**SM 18:2;O2/23:1**

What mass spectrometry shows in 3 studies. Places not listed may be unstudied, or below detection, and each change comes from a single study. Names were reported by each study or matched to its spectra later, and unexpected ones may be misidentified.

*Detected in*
blood plasma (Mus musculus)  2 studies
blood plasma (Homo sapiens)  1 study

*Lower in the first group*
db/db diabetic vs db/m control, both at daytime (ZT5) — EDTA blood plasma of 10-month-old male db/db mice vs EDTA blood plasma of 10-month-old male db/m mice — 1.8× (n=4)
db/db diabetic vs db/m control, both at night (ZT17) — EDTA blood plasma of 10-month-old male db/db mice vs EDTA blood plasma of 10-month-old male db/m mice — 2.4× (n=3)